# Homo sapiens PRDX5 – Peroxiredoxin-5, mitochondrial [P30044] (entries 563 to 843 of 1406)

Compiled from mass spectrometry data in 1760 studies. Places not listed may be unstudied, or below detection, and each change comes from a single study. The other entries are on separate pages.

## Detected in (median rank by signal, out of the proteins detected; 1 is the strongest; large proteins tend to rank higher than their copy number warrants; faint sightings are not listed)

* Caco-2 cells (Homo sapiens with Severe acute respiratory syndrome coronavirus 2)  #480 of 5100 (4 studies, 220 to 660)
* saliva  #190 of 780 (10 studies, middle half 180 to 210)
* HCC827 cells  #460 of 4500 (2 studies, 210 to 720)
* A549-ACE2 cells (Homo sapiens with Severe acute respiratory syndrome coronavirus 2)  #520 of 5700 (3 studies, 280 to 2800)
* diffuse intrinsic pontine glioma cells  #350 of 2600 (1 study)
* tubulointerstitium  #250 of 1300 (1 study)
* liver spheroids  #420 of 3700 (2 studies, 410 to 430)
* induced regulatory T cells  #410 of 3500 (1 study)
* ascending colon  #330 of 2300 (1 study)
* mammary gland  #210 of 950 (1 study)
* subplate  #200 of 830 (1 study)
* MRC-5 cells  #410 of 3500 (3 studies, 400 to 550)
* iPSC-derived astrocytes (Homo sapiens with JC polyomavirus)  #610 of 7600 (1 study)
* MCF7 and T47D cells  #600 of 7400 (1 study)
* thrombus  #340 of 2300 (1 study)
* adipose tissue mast cells  #380 of 3000 (1 study)
* OCI-AML3 cells  #460 of 4300 (3 studies, 420 to 540)
* urothelial cells  #610 of 7500 (1 study)
* oocytes  #310 of 1900 (1 study)
* spinal cord  #200 of 820 (1 study)
* podocytes  #360 of 2700 (2 studies, 200 to 520)
* CD4+ T cells  #510 of 5200 (4 studies, 240 to 830)
* DKFZ-BT40 cells  #530 of 5600 (1 study)
* UPMM2 cells  #390 of 3000 (1 study)
* skull  #460 of 4200 (2 studies, 200 to 720)
* MIA PaCa-2 cells  #500 of 5000 (12 studies, middle half 330 to 650)
* iPSC-derived midbrain progenitor cells  #580 of 6700 (1 study)
* meibomian gland carcinoma cells  #440 of 3800 (1 study)
* BT-549 cells  #550 of 5900 (4 studies, 330 to 2400)
* A549 cells (Homo sapiens with Simian adenovirus Y25 with Severe acute respiratory syndrome coronavirus 2)  #580 of 6400 (1 study)
* HMEC-1 cells  #420 of 3300 (1 study)
* SU.86.86 cells  #640 of 7900 (1 study)
* acute myeloid leukemia cells  #470 of 4300 (1 study)
* SUM159PT cells  #540 of 5600 (6 studies, 140 to 1800)
* differentiated SH-SY5Y cells  #260 of 1300 (1 study)
* proximal tubular epithelial cells  #580 of 6400 (1 study)
* myoblasts  #380 of 2700 (2 studies)
* astrocytes (Homo sapiens with Severe acute respiratory syndrome coronavirus 2)  #540 of 5600 (1 study)
* surgical drain fluid  #300 of 1700 (1 study)
* left atrial appendage  #340 of 2200 (1 study)
* skin-derived mast cells  #470 of 4100 (1 study)
* KG-1 cells  #570 of 6000 (1 study)
* placental villi  #420 of 3200 (1 study)
* follicular fluid  #230 of 980 (1 study)
* reticulocytes  #250 of 1200 (1 study)
* HEK293T cells  #520 of 5100 (48 studies, middle half 380 to 670)
* N/TERT-1 keratinocytes  #610 of 6900 (1 study)
* T-ALL cells  #510 of 4800 (2 studies, 460 to 560)
* exocrine pancreas parenchyma  #370 of 2500 (1 study)
* SiHa cells (Homo sapiens with Human papillomavirus type 16)  #460 of 3900 (1 study)
* foreskin fibroblasts  #410 of 3000 (3 studies, 300 to 1800)
* A549-ACE2 cells  #560 of 5700 (3 studies, 260 to 2800)
* MDA-MB-231 cells  #480 of 4100 (40 studies, middle half 380 to 740)
* iPS cells  #430 of 3400 (5 studies, 300 to 760)
* HAP1 cells  #620 of 7000 (12 studies, middle half 440 to 870)
* A549 cells (Homo sapiens with Influenza B virus)  #540 of 5300 (1 study)
* myoblasts (Homo sapiens with Zika virus)  #430 of 3300 (1 study)
* cortical organoids  #520 of 4800 (5 studies, 230 to 810)
* Kasumi-1 cells  #500 of 4500 (3 studies, 480 to 580)
* astrocytes  #470 of 4000 (3 studies, 370 to 660)
* SNU-423 cells  #610 of 6600 (1 study)
* cultured breast cell line  #630 of 6900 (1 study)
* ventricular zone  #380 of 2600 (1 study)
* menstrual blood-derived mesenchymal stem cells  #270 of 1300 (1 study)
* ERα-CALUX cells  #520 of 4700 (1 study)
* THP-1 macrophages (Homo sapiens with Vaccinia virus)  #640 of 7200 (1 study)
* A1847 cells  #500 of 4400 (1 study)
* colon submucosa/wall  #420 of 3000 (1 study)
* RT-112 cells  #380 of 2600 (2 studies, 150 to 620)
* prostate cancer cells  #510 of 4500 (4 studies, 110 to 800)
* A549-hACE2 cells  #620 of 6700 (1 study)
* H9 embryonic stem cells  #520 of 4600 (1 study)
* AMO-1 cells  #480 of 3900 (2 studies, 230 to 730)
* OE19 cells  #440 of 3200 (1 study)
* SK-N-BE(2)-C cells  #530 of 4700 (1 study)
* monocyte-derived macrophages  #480 of 3900 (10 studies, middle half 380 to 560)
* carotid artery  #360 of 2200 (1 study)
* testis  #480 of 3900 (2 studies, 180 to 780)
* neuroblastoma cells  #310 of 1600 (3 studies, 300 to 860)
* HPDE cells  #390 of 2500 (1 study)
* lens  #240 of 980 (1 study)
* SW480 cells  #620 of 6500 (9 studies, middle half 480 to 860)
* urothelial cells (Homo sapiens with BK polyomavirus)  #680 of 7500 (1 study)
* OE33 cells  #530 of 4600 (2 studies, 220 to 830)
* MRC-5 cells (Homo sapiens with Simian adenovirus Y25 with Severe acute respiratory syndrome coronavirus 2)  #600 of 5900 (1 study)
* NCI-H1650 cells  #460 of 3300 (1 study)
* BT-20 cells  #610 of 6000 (2 studies, 71 to 1200)
* epidermis  #360 of 2100 (4 studies, 66 to 1200)
* NCI-H1975 cells  #440 of 3000 (1 study)
* regulatory T cells  #440 of 3100 (1 study)
* UPMM3 cells  #450 of 3200 (1 study)
* astrocytes (Homo sapiens with Human immunodeficiency virus 1 with Severe acute respiratory syndrome coronavirus 2)  #590 of 5600 (1 study)
* triple-negative breast cancer cells  #380 of 2300 (1 study)
* iPSC-derived cardiomyocyte differentiation culture  #530 of 4400 (1 study)
* retinal pigment epithelium  #670 of 7100 (1 study)
* KG-1a cells  #620 of 6000 (1 study)
* CD8+ T cells  #390 of 2400 (4 studies, 310 to 770)
* MSTO-211H spheroids  #150 of 360 (1 study)
* cervix  #170 of 460 (1 study)
* epithelium overlying fibroblastic foci  #400 of 2500 (1 study)
* striatum  #230 of 840 (1 study)
* HPNE cells  #570 of 4900 (1 study)
* A-498 cells  #590 of 5300 (2 studies, 530 to 660)
* myotubes  #410 of 2500 (3 studies, 200 to 470)
* kidney tubular epithelial cells  #780 of 9200 (1 study)
* VM-Cub-1 cells  #400 of 2400 (1 study)
* SK-N-BE(2) cells (Homo sapiens with Human alphaherpesvirus 3)  #610 of 5600 (1 study)
* mural thrombus  #340 of 1700 (1 study)
* dermis  #390 of 2300 (3 studies, 190 to 1200)
* Huh7 cells (Homo sapiens with Severe acute respiratory syndrome coronavirus 2)  #630 of 5900 (2 studies, 410 to 850)
* sonicate fluid  #360 of 1900 (2 studies, 250 to 470)
* HSC-6 cells  #470 of 3200 (1 study)
* muscle-tendon tissue  #460 of 3000 (1 study)
* visceral adipose tissue  #400 of 2300 (3 studies, 240 to 560)
* HFFF2 cells  #680 of 6700 (1 study)
* naive pluripotent stem cells  #550 of 4300 (1 study)
* MKN cells  #390 of 2200 (1 study)
* neural retina  #240 of 810 (1 study)
* gingival epithelial cells  #280 of 1100 (1 study)
* WI-38 cells  #420 of 2500 (1 study)
* HFFF-TERT fibroblasts (Homo sapiens with Human betaherpesvirus 5)  #710 of 7000 (2 studies, 530 to 880)
* cervical squamous cell carcinoma cells  #670 of 6300 (1 study)
* monocytes (Homo sapiens with Zika virus)  #450 of 2800 (1 study)
* Patu-T cells  #440 of 2800 (1 study)
* frontal lobe  #460 of 3000 (1 study)
* 92-1 cells  #460 of 2900 (1 study)
* fibroblastic foci  #380 of 2000 (2 studies, 300 to 460)
* pericytes (Homo sapiens with Human immunodeficiency virus 1 with Severe acute respiratory syndrome coronavirus 2)  #690 of 6500 (1 study)
* endothelial cells  #440 of 2700 (2 studies, 180 to 700)
* Huh7 cells (Homo sapiens with SARS coronavirus)  #690 of 6500 (1 study)
* THP-1 cells (Homo sapiens with Semliki Forest virus)  #600 of 4900 (1 study)
* SK-N-SH cells (Homo sapiens with Severe acute respiratory syndrome coronavirus 2)  #590 of 4600 (1 study)
* 2102Ep cells  #490 of 3200 (1 study)
* circulating osteoprogenitor cells  #460 of 2900 (1 study)
* skeletal muscle fibers  #400 of 2200 (7 studies, 72 to 1000)
* blood serum  #220 of 630 (3 studies, 140 to 390)
* breast lobules  #260 of 900 (1 study)
* HFE cells  #360 of 1700 (1 study)
* LOUCY cells  #530 of 3600 (1 study)
* HMy2.C1R cells  #770 of 7700 (1 study)
* spleen  #500 of 3200 (1 study)
* gastric tumor stroma  #340 of 1500 (1 study)
* ML-2 cells  #670 of 5800 (1 study)
* decidua  #380 of 1900 (1 study)
* A549-hACE2 cells (Homo sapiens with Severe acute respiratory syndrome coronavirus 2)  #730 of 6700 (1 study)
* kidney tubules  #630 of 5000 (1 study)
* peripheral nerve  #190 of 450 (1 study)
* SCC61 cells  #510 of 3300 (1 study)
* bone marrow stromal cells  #480 of 2800 (2 studies, 410 to 540)
* SW48 cells  #520 of 3400 (1 study)
* RS4;11 cells  #690 of 5800 (1 study)
* iPSC-derived skeletal muscle cells  #310 of 1200 (1 study)
* embryonic stem cells  #760 of 7100 (6 studies, 140 to 1700)
* K562 cells  #690 of 5900 (24 studies, middle half 300 to 920)
* 143B cells  #610 of 4500 (1 study)
* UM-UC-3 cells  #580 of 4100 (2 studies, 480 to 690)
* hematopoietic stem cells  #540 of 3500 (1 study)
* adipose-derived stem cells  #500 of 3100 (1 study)
* brainstem organoids  #500 of 3000 (1 study)
* cortical plate  #460 of 2600 (1 study)
* cytotrophoblast progenitor cells  #500 of 2900 (1 study)
* bone marrow stromal stem cells  #560 of 3700 (1 study)
* bone marrow reticulocytes  #380 of 1700 (1 study)
* luminal progenitor cells  #710 of 5800 (1 study)
* kidney perfusate  #160 of 310 (1 study)
* Flp-In 293 cells  #820 of 7700 (1 study)
* internal thoracic artery endothelial cells  #510 of 3000 (1 study)
* ACHN cells  #550 of 3400 (1 study)
* bile  #420 of 2000 (2 studies, 390 to 460)
* stratum corneum  #560 of 3500 (1 study)
* THP-1 cells  #630 of 4400 (19 studies, middle half 440 to 810)
* THP-1 cells (Homo sapiens with Mycobacterium marinum)  #520 of 3100 (1 study)
* HEK293 cells  #680 of 5200 (53 studies, middle half 510 to 1000)
* pericytes  #760 of 6500 (1 study)
* intestine  #470 of 2400 (2 studies, 460 to 480)
* liver microtissues  #350 of 1300 (1 study)
* iPSC-derived neuronal cells  #850 of 7600 (1 study)
* Caki-2 cells  #450 of 2100 (2 studies, 300 to 590)
* mammary epithelial and breast cancer cell lines  #640 of 4300 (1 study)
* BEAS-2B cells  #490 of 2500 (3 studies, 170 to 500)
* Hs 578T cells  #740 of 5600 (2 studies, 680 to 790)
* carotid atherosclerotic plaque  #540 of 3000 (2 studies, 480 to 600)
* OCI-AML2 cells  #720 of 5200 (2 studies, 340 to 1100)
* lymph node perfusate  #380 of 1500 (1 study)
* inner limiting membrane  #260 of 670 (1 study)
* EGI-1 cells  #760 of 5800 (1 study)
* H1688 cells  #460 of 2200 (1 study)
* sweat  #300 of 920 (2 studies, 300 to 310)
* premotor cortex  #610 of 3700 (1 study)
* Huh7 cells (Homo sapiens with MERS coronavirus)  #830 of 6900 (1 study)
* monocyte-derived dendritic cells  #460 of 2100 (1 study)
* pancreatic β-like cell spheroids  #490 of 2400 (1 study)
* intracellular in epithelial cells (Pseudomonas aeruginosa with Homo sapiens)  #650 of 4200 (1 study)
* 1411H cells  #470 of 2100 (1 study)
* urothelial tumor cells  #620 of 3700 (1 study)
* hTERT-BJ-5ta fibroblasts  #490 of 2300 (1 study)
* hTERT RPE-1 cells  #860 of 7100 (3 studies, 500 to 890)
* bladder cancer cell lines  #720 of 4900 (1 study)
* brain parenchyma  #250 of 570 (1 study)
* NUGC-4 cells  #500 of 2300 (1 study)
* NCH82 cells  #530 of 2600 (1 study)
* outer annulus fibrosus  #400 of 1500 (1 study)
* vestibular schwannoma  #240 of 530 (1 study)
* U937 cells  #760 of 5400 (6 studies, 230 to 1100)
* RKO cells  #760 of 5200 (9 studies, middle half 640 to 1300)
* 3D intestinal model (Homo sapiens with Entamoeba histolytica)  #370 of 1200 (1 study)
* SIG-M5 cells  #810 of 5800 (1 study)
* SUIT-2 cells  #510 of 2300 (2 studies, 470 to 550)
* HT-1080 cells  #760 of 5000 (5 studies, 260 to 990)
* oral squamous cell carcinoma tissue  #440 of 1700 (1 study)
* melanoma tumor  #560 of 2700 (1 study)
* HCT-15 cells  #820 of 5900 (2 studies, 260 to 1400)
* dorsal subventricular zone  #300 of 770 (1 study)
* MM6 cells  #830 of 5900 (1 study)
* abdominal aorta  #270 of 600 (1 study)
* H1975 cells  #600 of 3000 (1 study)
* MOLT-4 cells  #810 of 5600 (2 studies, 510 to 1100)
* activated CD4+ T cells  #640 of 3400 (1 study)
* MO3.13 cells  #470 of 1800 (4 studies, 220 to 530)
* H460 cells  #760 of 4800 (2 studies, 630 to 880)
* 293T cells  #800 of 5400 (2 studies, 580 to 1000)
* A549 cells (Homo sapiens with Human adenovirus C serotype 5)  #830 of 5600 (1 study)
* A673 cells  #850 of 5900 (2 studies, 830 to 880)
* SK-MEL-28 cells  #920 of 7000 (2 studies, 920 to 930)
* alveoli  #420 of 1400 (1 study)
* SUP-T1 cells  #580 of 2700 (2 studies, 360 to 800)
* pancreatic stellate cells  #570 of 2600 (2 studies, 130 to 1000)
* kidney stone  #220 of 400 (1 study)
* iPSC-derived neural cells  #1000 of 8300 (1 study)
* RC-K8 cells  #990 of 7800 (1 study)
* 3D intestinal model  #370 of 1100 (1 study)
* proximal colon  #440 of 1600 (1 study)
* HBLAK cells  #550 of 2400 (1 study)
* OCI-Ly1 cells  #1000 of 7900 (1 study)
* IMR-32 cells  #640 of 3200 (1 study)
* KM12 cells  #860 of 5500 (2 studies, 490 to 1200)
* LUHMES cells  #800 of 4700 (2 studies, 460 to 1100)
* Mono-Mac-6 cells  #900 of 6000 (1 study)
* urothelial tumoroids  #720 of 3800 (1 study)
* 293T cells (Homo sapiens with Severe acute respiratory syndrome coronavirus 2)  #1000 of 7600 (1 study)
* OKF6/TERT1 cells  #760 of 4100 (1 study)
* vertebral bone  #220 of 360 (1 study)
* renal proximal tubular epithelial cells  #1000 of 7500 (1 study)
* SCaBER cells  #870 of 5400 (1 study)
* B cells  #640 of 2900 (3 studies, 160 to 3200)
* midbrain organoids  #780 of 4400 (2 studies, 410 to 1200)
* OCI-AML5 cells  #920 of 5900 (1 study)
* MCF7-TR cells  #430 of 1300 (1 study)
* distal colon  #480 of 1600 (1 study)
* RH36 cells  #810 of 4300 (1 study)
* EOL-1 cells  #950 of 5900 (1 study)
* HK-2 cells (Homo sapiens with Severe acute respiratory syndrome coronavirus 2)  #820 of 4300 (1 study)
* P12-ICHIKAWA cells  #720 of 3300 (1 study)
* inner annulus fibrosus  #390 of 970 (1 study)
* fibroblasts (Homo sapiens with Murine respirovirus)  #1100 of 7300 (1 study)
* glomerulus  #510 of 1600 (6 studies, 140 to 610)
* medulla-derived Silk-Ovarioids  #300 of 580 (1 study)
* MEL202 R625G-DEG cells  #1100 of 7900 (1 study)
* BE(2)-C cells  #940 of 5400 (2 studies, 630 to 1200)
* renal proximal tubular epithelial cells (Homo sapiens with BK polyomavirus)  #1100 of 7500 (1 study)
* 451Lu cells  #800 of 4000 (1 study)
* sural nerve  #390 of 920 (1 study)
* C-28/I2 cells  #790 of 3800 (1 study)
* T-REx-293 cells  #1100 of 7100 (2 studies, 1000 to 1100)
* ECRF24 cells  #740 of 3300 (1 study)
* TIG-3 cells  #1100 of 6700 (1 study)
* NCI-H1568 cells  #1100 of 7200 (1 study)
* MKN45 cells  #640 of 2400 (1 study)
* HFFF2 cells (Homo sapiens with Human betaherpesvirus 5)  #1100 of 6800 (1 study)
* UT-7 cells  #1000 of 5900 (1 study)
* Burkitt lymphoma tumor  #910 of 4900 (1 study)
* BPH1 cells  #520 of 1600 (1 study)
* medial ganglionic eminence  #360 of 760 (1 study)
* MD55A3 cells  #1200 of 7700 (1 study)
* HSB-2 cells  #770 of 3300 (1 study)
* HFF cells infected with parasites (Toxoplasma gondii with Homo sapiens)  #850 of 4000 (1 study)
* AC16 cells (Homo sapiens with Severe acute respiratory syndrome coronavirus 2)  #890 of 4400 (1 study)
* ABC-1 cells  #780 of 3300 (1 study)
* LNCaP-abl cells  #590 of 1900 (1 study)
* neural stem cell spheroids  #700 of 2600 (1 study)
* WM-266-4 cells  #670 of 2500 (1 study)